**srlEa – PTS system, sorbitol-specific IIB N-terminal component (Glucitol), Clostridioides difficile [Q189W3]**

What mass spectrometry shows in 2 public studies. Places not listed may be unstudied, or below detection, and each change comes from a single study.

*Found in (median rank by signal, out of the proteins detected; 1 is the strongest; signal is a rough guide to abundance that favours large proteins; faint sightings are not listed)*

* cultured cells (Clostridioides difficile with Agathobacter rectalis) [rank 340 of 1700 (1 study)]
* cultured cells [rank 430 of 1900 (1 study)]
* spores [rank 760 of 1100 (1 study)]